Arabidopsis thaliana SRK2C Serine/threonine-protein kinase SRK2C

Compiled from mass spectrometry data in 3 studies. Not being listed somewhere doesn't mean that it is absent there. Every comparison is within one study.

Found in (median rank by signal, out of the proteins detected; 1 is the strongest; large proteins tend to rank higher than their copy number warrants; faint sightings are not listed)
whole plant [no. 4000 of 8400 (2 studies, 1400 to 6700)]

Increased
10 mM KNO3 vs 1 mM KNO3, in nlp7 mutant [roots of 11-day-old Arabidopsis thaliana seedlings]: 6.3x (n=4)
carbon starvation vs control with carbon, in atg5 knockout [Arabidopsis thaliana plants]: quantified only in atg5 carbon starvation (n=4)
carbon starvation vs control with carbon, in atg8 nine-gene mutant [Arabidopsis thaliana plants]: 2.3x (n=4)

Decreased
nitrogen starvation vs control with nitrogen, in atg7 knockout [Arabidopsis thaliana plants]: 3.5x (n=4)